## Fat body proteome of Drosophila melanogaster larvae with a proofreading-deficient mitochondrial DNA polymerase compared with controls (1 to 303 of 911)

The mutator larvae carry two copies of tamas, the fly gene for mitochondrial DNA polymerase POLγ, with a D263A change that removes its proofreading exonuclease. As a result they accumulate mtDNA point mutations and deletions and die as third instar larvae. Controls carry a wild-type tamas copy inserted at the same genomic site in the same background. Fat bodies were dissected from third instar larvae of each line.

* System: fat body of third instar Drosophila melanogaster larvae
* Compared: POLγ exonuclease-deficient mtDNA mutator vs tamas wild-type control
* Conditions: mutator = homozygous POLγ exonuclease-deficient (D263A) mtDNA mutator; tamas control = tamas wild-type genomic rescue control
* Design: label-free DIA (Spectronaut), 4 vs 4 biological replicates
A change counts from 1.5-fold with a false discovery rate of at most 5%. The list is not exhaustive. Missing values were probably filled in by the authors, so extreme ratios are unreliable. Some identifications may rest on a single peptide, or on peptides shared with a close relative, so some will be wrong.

Of 4214 proteins tested, 489 were higher and 422 lower in “mutator” than in “tamas control”.

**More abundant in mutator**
symbol	protein name	fold	consistent replicates	q
SPH97	Peptidase S1 domain-containing protein	29-fold	4/4	6e-05
CG15347-RB	LP18071p	27-fold	4/4	0.03
Dmel\CG43402	MIP12608p	26-fold	4/4	7e-05
Dmel\CG16762	LP12691p	22-fold	4/4	1e-05
Dmel\CG3397	GH17980p	21-fold	4/4	2e-05
Cyp12d1-p	Probable cytochrome P450 12d1 proximal, mitochondrial	19-fold	4/4	2e-06
Dmel\CG13315	GEO09635p1	17-fold	4/4	0.0003
Dmel\CG14275	Protein quiver	16-fold	4/4	0.01
Dmel\CG14292	CG14292-PA	16-fold	4/4	8e-05
Dmel\CG5399	GH25158p	15-fold	4/4	0.0007
alpha-Est8	Carboxylic ester hydrolase	15-fold	4/4	2e-05
Fst	Frost	14-fold	4/4	8e-05
BcDNA:RH70154	FI09204p	14-fold	4/4	6e-05
Ugt49C1	UDP-glucuronosyltransferase	13-fold	4/4	0.0001
IMPPP	Immune-induced peptides	12-fold	4/4	0.0002
GstE8	Glutathione S transferase E8, isoform A	12-fold	4/4	7e-05
CT11439	Leucine-rich repeat-containing protein 59	12-fold	4/4	5e-05
SPH93	Phenoloxidase-activating factor 2	11-fold	4/4	0.0005
NimC1	Nimrod C1, isoform A	11-fold	4/4	0.0005
Dmel\CG5853	FI22810p1	10-fold	4/4	2e-05
cg17026	Inositol-1-monophosphatase	10-fold	4/4	0.001
CT22515	RE24635p	10-fold	4/4	0.01
Dmel\CG31663	Uncharacterized protein, isoform B	9.7-fold	4/4	0.0006
BomBc3	Bomanin bicipital 3, isoform A	9.5-fold	4/4	0.0003
Dmel\CG14963	LP21536p	9.4-fold	4/4	0.0003
Vha100-5	V-type proton ATPase subunit a	9.2-fold	4/4	0.001
CG15407	MFS domain-containing protein	8.8-fold	4/4	0.0002
Muc11A	Mucin 11A	8.5-fold	4/4	0.0007
Dmel\CG16727	LP02775p	8.3-fold	4/4	0.0005
Picot	Putative inorganic phosphate cotransporter	8.3-fold	4/4	0.003
mat	Uncharacterized protein	8.1-fold	4/4	0.01
Dmel\CG32249	LP04239p	7.7-fold	4/4	0.008
Inx7	Innexin inx7	7.7-fold	4/4	0.0004
Dmel\CG17752	LP04053p	7.6-fold	4/4	0.002
Dmel\CG7084	RH23644p	7.6-fold	4/4	0.005
Dmel\CG34305	GEO11102p1	7.5-fold	4/4	0.01
Pepck1	Phosphoenolpyruvate carboxykinase [GTP]	7.5-fold	4/4	1e-05
sloth2	Ubiquinol-cytochrome c reductase complex assembly factor 6	7.5-fold	4/4	0.0003
CG8654-RA	GH28654p	7.5-fold	4/4	2e-05
13506	FI23916p1	7.3-fold	4/4	0.001
Irk1	Inwardly rectifying potassium channel 1, isoform F	7.3-fold	4/4	0.001
l(2)10685	NOL1/NOP2/Sun domain family member 4	7.2-fold	4/4	0.04
Cln3	Battenin	7.2-fold	4/4	0.002
CtsK2	RH39096p	7.1-fold	4/4	0.0003
Ppcdc	Phosphopantothenoylcysteine decarboxylase	7-fold	4/4	0.002
Bbd	Uncharacterized protein, isoform A	7-fold	4/4	0.0004
CHKov2	CHK domain ov2	7-fold	4/4	0.0004
kcc	Kazachoc, isoform D	7-fold	4/4	0.0003
Ugt35C1	UDP-glucuronosyltransferase	6.9-fold	4/4	0.0004
retm	Protein real-time	6.8-fold	4/4	0.0004
Cyp4e3	Cytochrome P450 4e3	6.7-fold	4/4	0.004
Arc1	Activity-regulated cytoskeleton associated protein 1	6.7-fold	4/4	4e-05
Cpr60D	Cuticular protein 60D, isoform A	6.7-fold	4/4	0.003
Dmel\CG15152	GEO12076p1	6.6-fold	4/4	0.0003
Dmel\CG1628	Uncharacterized protein, isoform B	6.4-fold	4/4	0.005
Pgant6	N-acetylgalactosaminyltransferase 6	6.4-fold	4/4	0.002
Pepck2	Phosphoenolpyruvate carboxykinase (GTP)	6.4-fold	4/4	2e-05
Srr	L-serine deaminase	6.2-fold	4/4	7e-05
Drip	Aquaporin	6.2-fold	4/4	0.0003
CROT	Carnitine O-octanoyltransferase, isoform A	6.2-fold	4/4	7e-05
Dmel\CG12224	Aldo_ket_red domain-containing protein	6.1-fold	4/4	0.001
Dmel\CG10513	GH13495p	6.1-fold	4/4	2e-05
Tspo	GH02075p	6.1-fold	4/4	0.001
Smvt	FI02923p	6.1-fold	4/4	0.0002
Dmel\CG34310	GEO13356p1	6-fold	4/4	0.004
Dmel\CG8160	RE23041p	5.9-fold	4/4	0.0006
puml	Pummelig, isoform A	5.9-fold	4/4	7e-05
Faa	Fumarylacetoacetase	5.8-fold	4/4	0.0007
Tmem63	Mechanosensitive cation channel Tmem63	5.8-fold	4/4	0.001
Dmel\CG31789	LP09219p	5.7-fold	4/4	0.0007
anon-AE003828.1	5-hydroxyisourate hydrolase	5.7-fold	4/4	0.0003
salt	FI19428p1	5.6-fold	4/4	0.0003
Dmel\CG15739	RE04130p	5.6-fold	4/4	0.002
GstE5	Glutathione S transferase E5	5.6-fold	4/4	2e-05
GLS	Glutaminase	5.6-fold	4/4	7e-05
GH05741	Carboxylic ester hydrolase	5.5-fold	4/4	0.006
Dmel\CG15221	MFS domain-containing protein	5.4-fold	4/4	0.001
Oatp58Dc	Solute carrier organic anion transporter family member	5.4-fold	4/4	4e-05
Pi3K68D	Phosphatidylinositol-4-phosphate 3-kinase	5.3-fold	4/4	0.0007
Dmel\CG9380	Uncharacterized protein, isoform D	5.3-fold	4/4	0.0001
hebe	GH10642p	5.2-fold	4/4	0.0003
acs	Proton-coupled amino acid transporter-like protein acs	5.2-fold	4/4	0.004
Dmel\CG4872	Ketimine reductase mu-crystallin	5.1-fold	4/4	0.0002
bero	UPAR/Ly6 domain-containing protein bero	5-fold	4/4	0.04
CG31090	Kin of rumpel, isoform A	5-fold	4/4	0.004
Dmel\CG6656	GH19849p	5-fold	4/4	0.03
Iyd	Iodotyrosine deiodinase	4.9-fold	4/4	0.0005
Spn42De	Serpin 42De, isoform B	4.9-fold	4/4	0.0004
vls	Protein valois	4.8-fold	4/4	0.004
Alp4	Alkaline phosphatase 4	4.7-fold	4/4	0.001
hoe1	GH14147p	4.7-fold	4/4	0.005
SCaMC	Short Calcium-binding mitochondrial carrier, isoform D	4.6-fold	4/4	0.004
Mdr49	Multidrug resistance protein homolog 49	4.5-fold	4/4	0.0004
hui	CG10200	4.5-fold	4/4	0.002
Dmel\CG10877	LP04613p	4.4-fold	4/4	4e-05
Hsc20	Heat shock protein cognate 20	4.4-fold	4/4	0.001
alpha-Est3	Alpha-Esterase-3, isoform A	4.4-fold	4/4	0.0001
Dmel\CG18327	Uncharacterized protein, isoform A	4.3-fold	4/4	0.0002
DS03431.1	Transporter	4.3-fold	4/4	0.0003
ome	Venom dipeptidyl peptidase 4	4.3-fold	4/4	0.007
Dmel\CG7882	IP16073p	4.3-fold	4/4	0.002
Ugt49B1	UDP-glucuronosyltransferase	4.3-fold	4/4	7e-05
Dmel\CG32196	Gamma-glutamylcyclotransferase	4.3-fold	4/4	0.02
GstE6	Glutathione S transferase E6	4.2-fold	4/4	0.0003
sdk	Protein sidekick	4.2-fold	4/4	0.03
Sirup	Succinate dehydrogenase assembly factor 4, mitochondrial	4.2-fold	4/4	0.0002
CG8966	Kin of rumpel, isoform B	4.2-fold	4/4	0.002
DPCoAC	Dephosphocoenzyme A carrier, isoform D	4.2-fold	4/4	0.004
GstE3	FI01423p	4.1-fold	4/4	6e-05
Dmel\CG8028	Uncharacterized protein, isoform C	4.1-fold	4/4	0.003
Dmel\CG16717	Metallophos domain-containing protein	4.1-fold	4/4	0.008
Dmel\CG4957	Transcriptional regulatory protein	4.1-fold	4/4	0.03
Dmel\CG13252	VWFC domain-containing protein	4.1-fold	4/4	0.02
CG1598	ATPase ASNA1 homolog	4-fold	4/4	4e-05
Dmel\CG7488	GTPase Era, mitochondrial	4-fold	4/4	0.01
Uro	Uricase	4-fold	4/4	0.0003
Dmel\CG13907	GH22266p	4-fold	4/4	0.01
Dmel\CG17751	MFS domain-containing protein	4-fold	4/4	0.001
Cyp6a18	Probable cytochrome P450 6a18	4-fold	4/4	0.0009
Dmel\CG10171	Transmembrane protein 19	3.9-fold	4/4	0.05
Dmel\CG10073	FXNA-like protease	3.9-fold	4/4	7e-05
Dmel\CG7054	GH14779p	3.9-fold	4/4	0.0005
aay	Phosphoserine phosphatase	3.8-fold	4/4	0.007
Sf3b5	Splicing factor 3B subunit 5	3.8-fold	4/4	0.01
Cpr57A	Cuticular protein 57A, isoform A	3.7-fold	4/4	0.02
Dmel\CG9171	RE67001p	3.7-fold	4/4	0.03
Fuca	Putative alpha-L-fucosidase	3.7-fold	4/4	0.008
Dmel\CG2701	EG:95B7.9 protein	3.7-fold	4/4	0.03
MCU	Calcium uniporter protein, mitochondrial	3.7-fold	4/4	0.02
Dmel\CG6465	N-acyl-L-amino-acid amidohydrolase	3.7-fold	4/4	0.0009
Obp56a	General odorant-binding protein 56a	3.7-fold	4/4	0.004
Dmel\CG13321	RE03883p	3.6-fold	4/4	7e-05
Tsf1	Transferrin	3.6-fold	4/4	0.02
Dmel\CG10126	GH08978p	3.6-fold	4/4	0.002
Dmel\CG2064	NADP-retinol dehydrogenase	3.6-fold	4/4	0.004
Ndae1	Anion exchange protein	3.6-fold	4/4	0.0003
AttC	Attacin-C	3.6-fold	4/4	0.007
rg	Neurobeachin	3.6-fold	4/4	0.01
Hsp22	Heat shock protein 22	3.6-fold	4/4	0.01
GstE10	Glutathione S transferase E10, isoform A	3.5-fold	4/4	0.001
Dmel\CG32195	Uncharacterized protein, isoform A	3.5-fold	4/4	0.0007
Klp31E	Kinesin-like protein at 31E, isoform E	3.5-fold	4/4	0.02
Mcad	Medium-chain specific acyl-CoA dehydrogenase, mitochondrial	3.5-fold	4/4	1e-05
CG1961	apyrase	3.5-fold	4/4	0.02
Dmel\CG31373	Peptide deformylase	3.5-fold	4/4	3e-05
EG:125H10.1	SD17974p	3.5-fold	4/4	0.02
Oatp58Da	Solute carrier organic anion transporter family member	3.5-fold	4/4	0.0005
Men	Malic enzyme	3.4-fold	4/4	1e-05
Sfxn2	Sideroflexin-2	3.4-fold	4/4	0.002
sgl	UDP-glucose 6-dehydrogenase	3.4-fold	4/4	0.0008
Hydr1	Alpha/beta hydrolase 1, isoform A	3.3-fold	4/4	0.02
Hibadh	3-hydroxyisobutyrate dehydrogenase, mitochondrial	3.3-fold	4/4	5e-05

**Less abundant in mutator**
symbol	description	fold	consistent replicates	q
Dmel\CG8112	Uncharacterized protein, isoform D	16-fold	4/4	0.0005
Lst	Limostatin, isoform B	16-fold	4/4	0.0007
Dmel\CG18563	LP21446p	15-fold	4/4	2e-05
Dmel\CG13962	Uncharacterized protein, isoform A	12-fold	4/4	5e-05
CK02422a	Uncharacterized protein, isoform C	9.9-fold	4/4	0.002
jtb	Jetboil	8.6-fold	4/4	0.001
meep	Meep	8.5-fold	4/4	2e-05
Dmel\CG43060	Uncharacterized protein, isoform A	7.6-fold	4/4	0.01
Dmel\CG30345	IP12271p	7.5-fold	4/4	0.02
Dmel\CG8586	Phenoloxidase-activating factor 2	7.4-fold	4/4	0.007
Tsp42Ek	IP01824p	6.6-fold	4/4	0.0003
Dmel\CG33511	CHK domain-containing protein	6.3-fold	4/4	0.03
Pu	GTP cyclohydrolase 1	6.2-fold	4/4	0.01
CAH2	Carbonic anhydrase 2, isoform A	6.1-fold	4/4	0.001
GstD3	Inactive glutathione S-transferase D3	5.9-fold	4/4	5e-05
santa-maria	Scavenger receptor acting in neural tissue and majority of rhodopsin is absent, isoform A	5.8-fold	4/4	0.02
AttA/AttB	Attacin-A	5.3-fold	4/4	0.003
Cyp6a13	Probable cytochrome P450 6a13	5.2-fold	4/4	0.004
hll	Long-chain-fatty-acid--CoA ligase heimdall	5.2-fold	4/4	0.0008
CT9987	GH07301p	5.1-fold	4/4	0.0002
Sord1	Sorbitol dehydrogenase	5.1-fold	4/4	5e-05
CG2640	GH28833p	5-fold	4/4	0.0005
Oat	Ornithine aminotransferase, mitochondrial	4.9-fold	4/4	0.0004
Dmel\CG6908	Uncharacterized protein, isoform B	4.6-fold	4/4	7e-05
Dmel\CG9444	Uncharacterized protein, isoform A	4.6-fold	4/4	6e-05
Dmel\CG9837	Uncharacterized protein, isoform D	4.4-fold	4/4	0.0009
teq	Tequila, isoform G	4.4-fold	4/4	0.002
Dmel\CG1637	Purple acid phosphatase	4.4-fold	4/4	0.02
Hsp23	Heat shock protein 23	4.2-fold	4/4	0.007
CG5134	Uncharacterized protein, isoform A	4.2-fold	4/4	0.0006
Sry-beta	Serendipity locus protein beta	4.2-fold	4/4	4e-05
Srg1	GEO12018p1	4.1-fold	4/4	0.003
Fatp3	Fatty acid transport protein 3, isoform A	4.1-fold	4/4	7e-05
Nepl10	Neprilysin-like 10	4.1-fold	4/4	0.0002
BEST:GH09055	Zinc carboxypeptidase A 1	4.1-fold	4/4	0.009
DOR	Diabetes and obesity regulated, isoform G	4-fold	4/4	0.0008
Decay	AT03047p	3.9-fold	4/4	0.0001
CG1735	Membrane-bound notch regulator, isoform I	3.9-fold	4/4	0.004
Hayan	Serine protease Hayan	3.8-fold	4/4	0.009
Cyp6a2	Cytochrome P450 6a2	3.8-fold	4/4	7e-05
Dmel\CG11313	CLIP domain-containing serine protease	3.8-fold	4/4	0.005
Hf	GH03980p	3.7-fold	4/4	0.0004
Ama	Protein amalgam	3.7-fold	4/4	0.006
BG:DS00941.11	GH07914p	3.7-fold	4/4	0.0003
Dmel\CG33510	CHK domain-containing protein	3.6-fold	4/4	0.002
Cpr49Ac	Cuticular protein 49Ac, isoform F	3.6-fold	4/4	0.003
G6pd	Glucose-6-phosphate 1-dehydrogenase	3.5-fold	4/4	0.0003
Nepl15	FI07649p	3.5-fold	4/4	0.0009
Dmel\CG6870	GEO08203p1	3.5-fold	4/4	0.002
Dmel\CG5793	oxaloacetate tautomerase	3.4-fold	4/4	7e-05
CG8745	Alanine--glyoxylate aminotransferase 2-like	3.4-fold	4/4	7e-05
Dmel\CG3907	GH07226p	3.4-fold	4/4	0.002
yellow-d	GH10609p	3.4-fold	4/4	0.03
Dmel\CG7322	RH57257p	3.4-fold	4/4	4e-05
Slc45-1	LP09277p	3.4-fold	4/4	0.007
sprt	GH21160p	3.4-fold	4/4	0.002
BEST:GH11240	5-aminoimidazole-4-carboxamide ribonucleotide formyltransferase	3.4-fold	4/4	7e-05
CaMKII	Calcium/calmodulin-dependent protein kinase type II alpha chain	3.3-fold	4/4	0.003
aSMase	Sphingomyelin phosphodiesterase	3.3-fold	4/4	0.008
Elal	Elastin-like, isoform B	3.3-fold	4/4	0.03
Dmel\CG6983	Adipose-secreted signaling protein	3.2-fold	4/4	0.01
Dmel\CG10559	CHK domain-containing protein	3.2-fold	4/4	0.05
janA	Sex-regulated protein janus-A	3.2-fold	4/4	0.01
Dmel\CG31075	Uncharacterized protein, isoform A	3.2-fold	4/4	2e-05
BcDNA:AT13707	Uncharacterized protein, isoform E	3.2-fold	4/4	0.01
Dmel\CG8665	10-formyltetrahydrofolate dehydrogenase	3.2-fold	4/4	0.0005
lincRNA.S5087	Uncharacterized protein, isoform A	3.2-fold	4/4	0.0002
Dmel\CG15553	Proton-coupled folate transporter	3.1-fold	4/4	0.0007
Dmel\CG14823	Lysozyme	3.1-fold	4/4	0.002
Dmel\CG6762	Sulfiredoxin	3-fold	4/4	0.0006
tobi	RE74917p	3-fold	4/4	0.004
Fbp1	Fat-body protein 1	3-fold	4/4	0.0002
Pfas	Phosphoribosylformylglycinamidine synthase	3-fold	4/4	5e-05
fon	Fondue, isoform B	3-fold	4/4	0.0005
Dmel\CG4586	Acyl-coenzyme A oxidase	3-fold	4/4	0.0001
AdSL	Adenylosuccinate lyase	3-fold	4/4	0.0001
Cyp9c1	Cytochrome P450 9c1	2.9-fold	4/4	7e-05
Mt2	Methyltransferase 2, isoform C	2.9-fold	4/4	0.002
vsg	Visgun, isoform E	2.9-fold	4/4	0.0005
Dmel\CG11882	FI15955p1	2.9-fold	4/4	0.0007
CAP	CAP, isoform B	2.9-fold	4/4	6e-05
Dmel\CG17224	FI09636p	2.9-fold	4/4	0.05
Dmel\CG9664	Uncharacterized protein, isoform A	2.8-fold	4/4	0.009
NAT1	NAT1, isoform D	2.8-fold	4/4	0.002
CG11935	palmitoyl-protein hydrolase	2.8-fold	4/4	0.02
su(r)	Dihydropyrimidine dehydrogenase	2.8-fold	4/4	2e-05
NimB3	GEO11169p1	2.7-fold	4/4	0.002
Cyp4d1	Cytochrome P450 4d1	2.7-fold	4/4	0.0005
Dmel\CG6834	FI23918p1	2.7-fold	4/4	0.0009
BcDNA:RH08992	RH08992p	2.7-fold	4/4	0.02
RpL36A	IP17351p	2.7-fold	4/4	0.05
Dmel\CG16721	LD23868p	2.7-fold	4/4	0.04
Nacalpha	Nascent polypeptide-associated complex subunit alpha	2.7-fold	4/4	0.0003
Dmel\CG9643	Protein-lysine N-methyltransferase CG9643	2.6-fold	4/4	0.001
GstD10	Glutathione S transferase D10, isoform A	2.6-fold	4/4	0.0003
ND-B16.6	NADH dehydrogenase [ubiquinone] 1 alpha subcomplex subunit 13	2.6-fold	4/4	0.0007
mt:ND1	NADH-ubiquinone oxidoreductase chain 1	2.6-fold	4/4	0.0003
CT41336	Uncharacterized protein, isoform B	2.6-fold	4/4	0.0009
Gprk2	G protein-coupled receptor kinase 2	2.6-fold	4/4	0.007
yellow-f	L-dopachrome tautomerase yellow-f	2.6-fold	4/4	0.008
ND-B14.7	Complex I-B14.7	2.6-fold	4/4	0.0007
bic	Transcription factor BTF3	2.6-fold	4/4	0.0003
Roc2	RING-box protein 2	2.6-fold	4/4	0.05
Atg7	Ubiquitin-like modifier-activating enzyme ATG7	2.5-fold	4/4	0.0007
grass	Serine protease grass	2.5-fold	4/4	0.04
Nulp1	Nuclear localized protein 1, isoform B	2.5-fold	4/4	0.0001
sel	Protein seele	2.5-fold	4/4	0.0004
Dmel\CG42846	Uncharacterized protein	2.5-fold	4/4	0.003
Dmel\CG3609	Trans-1,2-dihydrobenzene-1,2-diol dehydrogenase	2.5-fold	4/4	0.0007
Sgt1	CG9617 protein	2.5-fold	4/4	0.003
CG15197	LP13185p	2.5-fold	4/4	0.005
Dmel\CG16898	FI06026p	2.5-fold	4/4	0.004
MESK4	LD15753p	2.5-fold	4/4	0.002
Hex-C	Phosphotransferase	2.4-fold	4/4	4e-05
EG:103E12.2	GH18858p	2.4-fold	4/4	0.03
Taldo	Probable transaldolase	2.4-fold	4/4	0.0001
Irc	GH11385p	2.4-fold	4/4	0.0007
Dmel\CG33225	Uncharacterized protein, isoform C	2.4-fold	4/4	0.01
Dmel\CG31076	Leucine-rich melanocyte differentiation-associated protein	2.4-fold	4/4	0.03
gas	carboxylesterase	2.4-fold	4/4	0.05
cype	Cyclope, isoform A	2.4-fold	4/4	0.0003
isoQC	Glutaminyl-peptide cyclotransferase	2.4-fold	4/4	0.04
SP1173	FI19426p1	2.4-fold	4/4	0.009
Prat2	Amidophosphoribosyltransferase	2.4-fold	4/4	0.0007
Dmel\CG2065	NADP-retinol dehydrogenase	2.4-fold	4/4	0.0001
Cyp6d5	Probable cytochrome P450 6d5	2.4-fold	4/4	0.004
Rfk	Putative riboflavin kinase	2.3-fold	4/4	0.02
Dmel\CG7460	Uncharacterized protein, isoform B	2.3-fold	4/4	0.0004
sgll	Pyridoxal 5'-phosphate synthase	2.3-fold	4/4	0.003
v	Tryptophan 2,3-dioxygenase	2.3-fold	4/4	0.0005
Dmel\CG33493	Uncharacterized protein, isoform B	2.3-fold	4/4	0.01
PGRP-SA	Peptidoglycan-recognition protein SA	2.3-fold	4/4	0.02
Baldspot	Very long chain fatty acid elongase 6	2.3-fold	4/4	0.03
Dmel\CG8389	Uncharacterized protein, isoform A	2.3-fold	4/4	0.03
Rpi	Ribose-5-phosphate isomerase	2.3-fold	4/4	0.001
sns	Sticks and stones, isoform C	2.3-fold	4/4	0.0004
COX5A	Cytochrome c oxidase subunit 5A, mitochondrial	2.3-fold	4/4	0.0003
NP15.6	Complex I-ESSS	2.3-fold	4/4	0.002
Sord2	Sorbitol dehydrogenase	2.3-fold	4/4	0.03
ND-B14.5A	Complex I-B14.5a	2.3-fold	4/4	0.004
PH4alphaEFB	Procollagen-proline 4-dioxygenase	2.3-fold	4/4	0.001
Otud6	ubiquitinyl hydrolase 1	2.3-fold	4/4	0.004
Dmel\CG6356	FI05810p	2.2-fold	4/4	0.0006
GstD7	Glutathione S-transferase D7	2.2-fold	4/4	0.005
Kal1	FI03681p	2.2-fold	4/4	0.03
ND-51	NADH dehydrogenase [ubiquinone] flavoprotein 1, mitochondrial	2.2-fold	4/4	0.0003
Lnpk	Endoplasmic reticulum junction formation protein lunapark	2.2-fold	4/4	0.0003
Hacl	2-hydroxyacyl-CoA lyase	2.2-fold	4/4	0.0006
ND-B17.2	NADH dehydrogenase [ubiquinone] 1 alpha subcomplex subunit 12	2.2-fold	4/4	0.002
Cyp6w1	Probable cytochrome P450 6w1	2.2-fold	4/4	0.007
Sardh	Sarcosine dehydrogenase	2.2-fold	4/4	0.0009

Many detoxification enzymes are much higher in the mutator fat body, among them Cyp12d1-p, Ugt49C1, GstE8 and the esterase alpha-Est8, together with immune-related proteins such as IMPPP and BomBc3. NimC1 is a hemocyte marker, so part of its rise may come from blood cells attached to the dissected tissue rather than from fat body cells. The complex I subunit ND-42 is modestly lower.